**C1ql3 – Complement C1q-like protein 3 in Mus musculus**

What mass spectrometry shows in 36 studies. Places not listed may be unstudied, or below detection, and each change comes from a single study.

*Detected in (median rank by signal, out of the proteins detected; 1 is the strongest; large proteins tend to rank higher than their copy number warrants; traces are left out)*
- dentate gyrus granule cell layer — #1700 of 3700 (1 study)
- cerebral cortex — #2800 of 6600 (5 studies, 2100 to 4600)
- nucleus accumbens — #2500 of 5400 (1 study)
- hippocampus — #2900 of 6600 (8 studies, middle half 2500 to 3700)
- prefrontal cortex — #2800 of 6200 (3 studies, 2300 to 3400)
- hippocampal CA pyramidal cell layer — #2400 of 3800 (1 study)
- cortex — #2900 of 4200 (1 study)
- striatum — #4000 of 7200 (4 studies, 2800 to 6000)
- brain — #3900 of 6700 (11 studies, middle half 3500 to 4500)
- hypothalamus — #4200 of 7100 (2 studies, 3500 to 4900)
- primary neurons — #5100 of 9200 (1 study)
- hippocampal neurons — #5500 of 8000 (1 study)

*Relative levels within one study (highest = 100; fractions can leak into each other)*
- hippocampus 100, cerebral cortex 38
- frontal cortex 100, hippocampus 75, olfactory bulb 52, striatum 45, down to tectum 27

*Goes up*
- 4 weeks vs 1 week of age — brain of C57BL/6J mice — 2.1-fold (n=9)

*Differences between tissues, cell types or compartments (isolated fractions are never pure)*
- dentate gyrus granule cells vs CA pyramidal cells — Mus musculus — 2.1-fold higher (n=2)